**Rattus norvegicus Cask, Peripheral plasma membrane protein CASK [Q62915]**

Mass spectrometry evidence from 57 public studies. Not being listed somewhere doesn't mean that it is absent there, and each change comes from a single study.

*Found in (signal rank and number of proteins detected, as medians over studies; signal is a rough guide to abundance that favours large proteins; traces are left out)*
• lateral septum  rank 280 of 3800 (1 study)
• oligodendrocyte precursor cells  rank 390 of 3400 (1 study)
• neurointermediate lobe of pituitary  rank 570 of 7000 (1 study)
• frontal cortex  rank 600 of 5800 (2 studies, 450 to 750)
• medial prefrontal cortex  rank 570 of 4500 (1 study)
• cortical neurons  rank 570 of 3300 (2 studies, 360 to 790)
• neocortex  rank 580 of 3300 (1 study)
• nucleus accumbens  rank 790 of 5900 (2 studies, 390 to 1200)
• visual cortex  rank 460 of 1900 (1 study)
• medial amygdala  rank 720 of 4500 (1 study)
• hippocampus  rank 900 of 4400 (9 studies, middle half 790 to 1100)
• cerebellum molecular layer  rank 1200 of 5100 (1 study)
• submandibular gland  rank 1200 of 4700 (1 study)
• cerebral cortex  rank 1100 of 3900 (1 study)
• brain  rank 1000 of 2800 (7 studies, 390 to 1600)
• INS-1 832/13 cells  rank 1100 of 3200 (1 study)
• spinal cord  rank 1400 of 5500 (4 studies, 480 to 2100)
• prostate  rank 1200 of 3900 (1 study)
• cerebellar white matter  rank 1500 of 4900 (1 study)
• glomerulus  rank 1800 of 6200 (1 study)
• INS-1E cells  rank 2400 of 10000 (1 study)
• kidney  rank 1800 of 5100 (5 studies, 840 to 3200)
• kidney tubules  rank 2100 of 5900 (1 study)
• spinal dorsal horn  rank 1100 of 1700 (1 study)
• bone marrow mesenchymal stromal cells  rank 2500 of 7300 (1 study)
• R28 cells  rank 1900 of 4200 (1 study)
• trigeminal ganglion  rank 2200 of 4800 (1 study)
• liver  rank 2000 of 3500 (7 studies, 380 to 2300)
• cardiomyocyte-neuron co-culture  rank 1700 of 2500 (1 study)
• cardiomyocytes  rank 2000 of 3500 (2 studies, 710 to 3200)
• INS-1 cells  rank 2400 of 5000 (1 study)
• lung  rank 3300 of 7600 (2 studies, 3100 to 3500)
• heart primordium  rank 3300 of 7200 (1 study)
• NR8383 cells  rank 3100 of 6000 (1 study)
• primitive heart tube  rank 3700 of 7100 (1 study)

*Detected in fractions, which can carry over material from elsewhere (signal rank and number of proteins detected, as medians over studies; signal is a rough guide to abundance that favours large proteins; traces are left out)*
• frontal cortex, synaptosomes  rank 380 of 6700 (1 study)
• hippocampus, synaptoneurosomes  rank 500 of 3800 (1 study)
• INS-1E cells, nucleus  rank 1000 of 9300 (1 study)
• L6 myoblasts, membranes  rank 910 of 6200 (1 study)

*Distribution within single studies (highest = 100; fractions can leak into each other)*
• brain 100, kidney 20, lung 16, liver 16, down to testis 4
• fractions of INS-1E cells: nucleus 100, whole 23, cytoplasm 17, membranes 11

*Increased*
• 7-day myotubes vs undifferentiated myoblasts — membrane-enriched fraction of rat L6 myoblast cell line differentiated into myotubes — 1.5-fold (n=3)

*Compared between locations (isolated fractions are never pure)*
• brain vs liver — Rattus norvegicus — 3.4-fold higher (n=3)
• cytoplasm vs total lysate — Rattus norvegicus INS-1E cells — 1.8-fold lower (n=3)
• membrane fraction vs total lysate — Rattus norvegicus INS-1E cells — 2.3-fold lower (n=3)
• nucleus vs total lysate — Rattus norvegicus INS-1E cells — 4.1-fold higher (n=3)
• liver vs brain — Rattus norvegicus — 6.6-fold lower (n=8, technical repeats)